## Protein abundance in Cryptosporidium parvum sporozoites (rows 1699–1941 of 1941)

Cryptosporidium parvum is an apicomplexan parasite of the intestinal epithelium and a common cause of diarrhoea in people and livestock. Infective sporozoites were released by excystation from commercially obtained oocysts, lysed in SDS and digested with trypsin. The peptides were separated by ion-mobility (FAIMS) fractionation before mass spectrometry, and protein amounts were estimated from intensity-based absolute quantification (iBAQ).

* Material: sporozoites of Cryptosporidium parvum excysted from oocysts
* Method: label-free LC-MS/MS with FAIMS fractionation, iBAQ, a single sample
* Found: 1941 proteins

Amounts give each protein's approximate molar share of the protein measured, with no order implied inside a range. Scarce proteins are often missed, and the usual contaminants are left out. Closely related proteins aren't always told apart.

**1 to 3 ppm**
* cgd1_1040, Uncharacterized protein
* cgd1_2890, Beta transducin ortholog with WD40 repeats
* cgd1_3170, Uncharacterized protein
* cgd1_3220, Erythrocyte membrane-associated antigen
* cgd1_3260, Uncharacterized protein
* cgd1_3610, Secreted protein of the alpha beta hydrolase superfamily, signal peptide
* cgd1_510, Uncharacterized protein
* cgd2_1260, Uncharacterized protein
* cgd2_1480, Splicing factor U2AF U2 SnRNP auxiliary factor large subunit, RRM domain
* cgd2_2170, Nucleolar GTP-binding protein 2
* cgd2_230, Phosphatidylinositol phosphate phosphatase, putative
* cgd2_2390, Uncharacterized protein
* cgd2_3670, Uncharacterized protein
* cgd2_3740, Uncharacterized protein
* cgd2_4160, Uncharacterized protein
* cgd2_540, Uncharacterized protein
* cgd2_580, Uncharacterized protein
* cgd3_1640, Uncharacterized protein
* cgd3_1840, Large uncharacterized protein
* cgd3_1860, Extracellular protein with a signal peptide and 9 EGF domains
* cgd3_2040, Cca1p, tRNA adenylyltransferase
* cgd3_2270, WD repeat protein
* cgd3_2820, Uncharacterized protein
* cgd3_3330, Uncharacterized protein
* cgd3_3570, SAC3/GANP/THP3 conserved domain-containing protein
* cgd3_3710, Uncharacterized protein
* cgd3_430, VPS13p like protein involved in vacuolar sorting
* cgd3_50, DUF676 domain-containing protein
* cgd3_800, Ribonuclease P protein subunit p29
* cgd4_1210, Ms15p KH + 2 Znknuckle (C2HC)
* cgd4_140, Swi2/Snf2 ATpase,Rad16 ortholog
* cgd4_1480, BMS1 like GTpase involved in ribosome biogenesis
* cgd4_1540, SRP40_C domain-containing protein
* cgd4_180, MMS19 nucleotide excision repair protein
* cgd4_2380, Putative SAND family protein
* cgd4_2570, WD repeat protein
* cgd4_2690, Sec7 domain containing protein, possibly of plant origin
* cgd4_3320, Noc3 like protein involved in nuclear export of pre-ribosomes
* cgd4_3600, Uncharacterized protein
* cgd4_3670, Putative low complexity protein
* cgd4_3800, Ribosomal RNA-processing protein 8
* cgd4_3990, Uncharacterized protein
* cgd5_1230, Uncharacterized protein
* cgd5_130, Ferlin like type II membrane associated protein with 5 C2 domains and a transmembrane domain or GPI anchor sequence at the C-terminus
* cgd5_1410, Transc
* cgd5_1870, LETM1/MRS7 family protein with a transmembrane region at the N-terminus
* cgd5_2050, Protein with forkhead associated (FHA) domain within N-terminal region and possible central coiled coil domain
* cgd5_2100, DNA methyltransferase PMT1-like protein
* cgd5_2350, SnRNP assembly defective 1 like ubiquitin C-terminal hydrolase with a UBP finger at the N-terminus
* cgd5_2630, 60S ribosomal protein L7-B Rp17bp L30 RNA binding domain
* cgd5_4480, Large low complexity protein, possible apicomplexan-specific
* cgd5_830, Membrane associated protein with a transmembrane domain near C-terminus
* cgd6_1680, Splicing factor U2AF U2 snRNP auxiliary factor large subunit 3 RRM domains
* cgd6_2060, Cdc39p protein-like C-terminal Not1, CCR4-Not complex component Not1
* cgd6_210, Oocyst wall protein 9
* cgd6_3210, Rok1p, eIF4A-1-family RNA SFII helicase
* cgd6_3430, RRM (2xRRMs) domaincontaining protein
* cgd6_4030, Uncharacterized protein
* cgd6_4310, Putative low complexity
* cgd6_450, Uncharacterized protein
* cgd6_4690, SAC3/GANP/Rpn12p family
* cgd6_4990, Putative peptidase of the alpha/beta-hydrolase fold
* cgd6_520, Ser/Thr protein kinase
* cgd6_670, Extacellular protein with a signal peptide, clostripain like caspase/hemoglobinase domain, notch domain and 2 EGF domains
* cgd6_680, Conserved protein with possible C2 domain
* cgd6_800, CpTSP9, extracellular protein with 3 TSP1 domains and an EGF domain
* cgd7_1360, Protein with signal peptide and Sec14d domain, probably secreted
* cgd7_2410, Signal peptide, secreted low complexity protein
* cgd7_2530, Large membrane protein with signal peptide and transmembrane domain near carboxy terminus
* cgd7_2780, Uncharacterized low complexity protein
* cgd7_2820, Hypothetical large low complexity protein
* cgd7_3410, SNF5 like protein
* cgd7_4350, Myosinunconventional myosin fused to an RCC1 domain (Unique)
* cgd7_610, Apicomplexan conserved protein
* cgd8_170, DNA-directed RNA polymerase subunit beta
* cgd8_1870, RING finger containing protein
* cgd8_2390, Diacylglycerol kinase (ATP)
* cgd8_2620, Uncharacterized protein
* cgd8_2670, Secreted glucose methanol choline like oxidoreductase of the FAD dependent oxidoreductase like fold, signal peptide
* cgd8_4250, Uncharacterized protein
* cgd8_4370, Nucleo
* cgd8_4490, Uncharacterized protein
* cgd8_670, Uncharacterized protein
* cgd8_970, VPS13 like protein involved in vacuolar protein trafficking
* CPATCC_0000930, CobW/HypB/UreG nucleotide-binding domain-containing hydrolase
* CPATCC_0002350, Histidine phosphatase
* CPATCC_0003510, Ribosome maturation protein Sdo1/SBDS
* CPATCC_0004400, Uncharacterized glycine-rich low complexity protein
* CPATCC_0004490, KRR1 interacting protein 1
* CPATCC_0005460, Serine/threonine-protein kinase
* CPATCC_0005540, U2 auxiliary factor small subunit
* CPATCC_0005820, RING-type Zinc finger domain containing protein
* CPATCC_0006170, Tyrosine-protein kinase
* CPATCC_0008920, S1/P1 nuclease
* CPATCC_0009780, eIF4A-1 eukaryotic translation initiation factor 4A-1 RNA SFII helicase
* CPATCC_0015070, Serine-threonine protein kinase 19
* CPATCC_0015760, Formin Homology 2 Domain containing protein
* CPATCC_0016300, Prp9p-like splicing factor 3a subunit 3 snRNP
* CPATCC_0017220, Histone-binding protein RBBP4 N-terminal domain containing protein
* CPATCC_0018460, Bromodomain containing protein
* CPATCC_0019020, Protein kinase-like domain containing protein (HCD gene family)
* CPATCC_0020420, Short-chain dehydrogenase/reductase SDR
* CPATCC_0026060, WD repeat protein
* CPATCC_0026700, 50S ribosome-binding GTPase
* CPATCC_0029400, DnaJ domain containing protein
* CPATCC_0029490, ATP synthase subunit beta
* CPATCC_0031120, Protein kinase/EF-hand domain containing protein
* CPATCC_0034690, ubiquitinyl hydrolase 1
* CPATCC_0034930, DEAD-box RNA helicase
* CPATCC_0035200, Insulinase (Peptidase family M16)
* CPATCC_0036210, RNA recognition motif domain containing protein
* CPATCC_0036350, XAP5 protein
* CPATCC_0037550, Transducin/WD-40 repeat containing protein
* CPATCC_0038610, Dual specificity phosphatase

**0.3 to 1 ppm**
* cgd1_1340, VDP/USO1/YBL047C family vesicular transport factor
* cgd1_260, Predicted secreted protein, signal peptide
* cgd1_790, Leucine rich repeats, coiled coil
* cgd1_90, Predicted transcription factor subunit TAF6
* cgd2_1340, Possible phosphatidylinositol 3-and 4-kinase family protein
* cgd2_1720, Uncharacterized protein
* cgd2_1950, SAP+PHD+MIZ domains containing protein
* cgd2_2040, Protein HGH1 homolog
* cgd2_2220, Uncharacterized protein
* cgd2_2360, Dop1p family protein
* cgd2_2910, Large WD repeat protein
* cgd2_2950, E3 ubiquitin-protein ligase listerin
* cgd2_3590, Chorein N-terminal domain-containing protein
* cgd2_730, RNA polymerase III transcription factor (TF)IIIC subunit tau/Tfc1p
* cgd2_90, ABC transporter with 9x transmembrande domains and 2xAAA
* cgd3_1390, Component of oligomeric Golgi complex 6
* cgd3_1550, Sec14 domain containing protein
* cgd3_1890, Membrane bound phosphatase with 3 transmembrane domains and a dual specificity phosphatase
* cgd3_1990, HUN domain-containing protein
* cgd3_3480, Large Sec7 domain containing protein
* cgd3_350, Poly(A)-specific ribonuclease
* cgd3_3690, RNA helicase
* cgd3_3820, DNA ligase
* cgd3_4220, Secreted insulinase like peptidase, signal peptide
* cgd3_720, Very large probable mucin, 11700 aa long protein with signal peptide and pronounced Thr repeat (308 aa long)
* cgd4_1430, TAP42-like protein
* cgd4_1700, Nucleo
* cgd4_2890, 9 transmembrane domain protein
* cgd4_3020, Uncharacterized protein
* cgd4_3520, Uncharacterized protein
* cgd4_4310, Ring finger domain containing protein
* cgd5_2440, Ylr401cp-like protein with 2 CCCH domains plus Dus1p tRNA dihydrouridine synthase Tim barrel
* cgd5_3090, N-acetyltransferase subunit ARD1
* cgd5_3140, LPS glycosyltransferase of possible cyanobacterial origin
* cgd5_330, Uncharacterized protein
* cgd5_3370, Uncharacterized protein
* cgd5_3680, WD repeat containing protein
* cgd5_4090, DHR1/Ecm16p/kurz. HrpA family SFII helicase
* cgd5_4180, Vacuolar protein-sorting protein VPS45, putative
* cgd5_4230, EGF-like domain-containing protein
* cgd5_4300, Uncharacterized protein
* cgd5_4490, Chorein N-terminal domain-containing protein
* cgd5_510, Symplekin_C domain-containing protein
* cgd5_890, Conserved oligomeric Golgi complex subunit 5
* cgd6_1470, Protein with SET domain flanked by cysteine clusters plus a C-terminal PHD domain
* cgd6_1750, Geranylgeranyl transferase type-2 subunit beta
* cgd6_2820, 2 SAM dependent methyltransferase S-adenosyl-L-methionine-dependent methyltransferases + spermidine synthase (SAM dependent methyltransferase)
* cgd6_3070, Uncharacterized protein
* cgd6_3280, 1,4-alpha-glucan branching enzyme
* cgd6_3390, Membrane associated protein with 2 transmembrane domains at the N-terminus and a phosphatidylinositol 4-kinase domain at the C-terminus
* cgd6_4230, Uncharacterized protein
* cgd6_4500, Putative low complexity multi-pass transmembrane protein
* cgd6_4580, DNA-directed RNA polymerase III subunit RPC6
* cgd6_4750, Splicing factor 3B subunit1-like HEAT repeat containing protein
* cgd6_90, Mechanosensitive ion channel protein
* cgd7_1010, Very large low complexity protein
* cgd7_1160, Uncharacterized protein
* cgd7_1760, Phospholipid-transporting ATPase
* cgd7_1790, Protein with BRIGHT domain like HTH domain at N-terminus
* cgd7_2100, WD repeat protein
* cgd7_2440, Giant membrane protein
* cgd7_2630, Patatin like esterase
* cgd7_520, Cyclincyclophilin like peptidyl-prolyl cis-trans isomerase fused to WD40 repeats at the N-terminus
* cgd7_5240, Uncharacterized protein
* cgd7_5300, Protein geranylgeranyltransferase type II
* cgd7_820, General transcription and DNA repair factor IIH helicase subunit XPD
* cgd7_970, Syf1p. protein with 8 HAT domains
* cgd8_1120, HBS1 eRFS. GTpase. (RNA metabolism translation)
* cgd8_1200, E3A like HECT domain containing ubiquitin protein ligase
* cgd8_130, YL1_C domain-containing protein
* cgd8_2050, RRP5 like protein involved in rRNA biogenesis with 7 S1 domains and 5 HAT repeats
* cgd8_3080, Swr1p like SWI/SNF2 family ATpase with a HSA domain at the N-terminus probably involved in chromatin remodelling
* cgd8_3280, Phosphatidylinositol-4-phosphate 5-kinase, putative
* cgd8_4030, Apicomplexan specific coiled coil protein
* cgd8_5290, Large protein with possible signal peptide and acidic plus glycine repeats
* cgd8_710, Myosin
* cgd8_800, Prp5p C terminal KH. eIF4A-1-family RNA SFII helicase
* CPATCC_0000740, Predicted secreted protein, signal peptide with several threonines, possible mucin
* CPATCC_0001150, ER lumen protein-retaining receptor
* CPATCC_0001260, Adenine nucleotide translocator 1/Mitochondrial carrier protein
* CPATCC_0001930, eRF1/Translation release factor pelota
* CPATCC_0002830, FAD/NAD(P)-binding domain containing protein
* CPATCC_0004390, CCAAT-binding factor
* CPATCC_0006880, Uncharacterized protein
* CPATCC_0008190, Uncharacterized protein
* CPATCC_0008680, Uncharacterized low complexity protein
* CPATCC_0010390, ABC transporter
* CPATCC_0011030, SET/MYND domain-containing protein
* CPATCC_0013570, Clathrin/coatomer adaptor N-terminal
* CPATCC_0014310, Regulator of chromosome condensation 1/beta-lactamase-inhibitor protein II
* CPATCC_0016430, Putative degraded Zn-finger +bbox Zn finger protein
* CPATCC_0016610, Serine/threonine-protein kinase
* CPATCC_0020970, Tapt1 family
* CPATCC_0021030, Myosin motor domain containing protein
* CPATCC_0021470, Possible carboxypeptidase
* CPATCC_0024130, Prohibitin with Band 7 domain
* CPATCC_0027690, Acyltransferase 3
* CPATCC_0029800, Flavohemoprotein b5 plus b5R cytochrome b-type NAD(P)H oxidoreductase
* CPATCC_0031990, Aminotransferase class-V
* CPATCC_0034180, Uncharacterized protein
* CPATCC_0035260, Insulinase (Peptidase family M16)
* CPATCC_0036100, Uncharacterized protein
* CPATCC_0038020, SWI/SNF-related matrix associated actin-dependent regulator of chromatin subfamily A with DEAD/H box 1
* CPATCC_0038930, Armadillo-type fold/Signal peptide region containing protein

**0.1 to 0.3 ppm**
* cgd1_1520, Extracellular membrane associated protein with a signal peptide, EGF domain, 9x transmembrane domains and a pentraxin domain
* cgd1_2300, Integral membrane protein with 12 or more transmembrane domains
* cgd1_3060, Oligosaccharide deacetylase domain
* cgd1_3070, Multidomain protein with a conserved eukaryotic domain also present in the human DRIM protein at N-terminus and an archaeal-bacterial domain at C-terminus
* cgd2_2060, General transcription factor IIH subunit 4
* cgd2_70, ABC transporter, with 12 x transmembrane domains and 2x AAA domains
* cgd3_2180, Type I fatty acid synthase
* cgd4_2670, Non-specific serine/threonine protein kinase
* cgd4_2900, Polyketide synthase
* cgd4_3150, Cullin-like protein of probable plant origin
* cgd5_1980, Uncharacterized protein
* cgd5_2140, CCHC-type domain-containing protein
* cgd5_2840, Uncharacterized protein
* cgd5_2930, Uncharacterized protein
* cgd5_4150, Uncharacterized protein
* cgd7_4860, Uncharacterized protein
* cgd8_1100, NRAP like nucleolar RNA associated protein
* cgd8_2720, Insulinase like metalloprotease
* cgd8_4000, Large protein with 3x cNMP binding domain
* CPATCC_0008530, Bromo domain containing protein
* CPATCC_0012890, Pre-mRNA splicing factor ATP-dependent RNA helicase,putative
* CPATCC_0018290, Ribosomal RNA large subunit methyltransferase RlmN/Cfr with Radical SAM domain
* CPATCC_0018450, FAD binding/Ferric reductase NAD binding /Flavodoxin/nitric oxide synthase domain-containing protein
* CPATCC_0024650, Chorein/VPS13 like protein involved in vacuolar transport

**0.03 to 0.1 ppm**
* cgd7_3480, Cytidylyltransferase (HIGH family) exon-1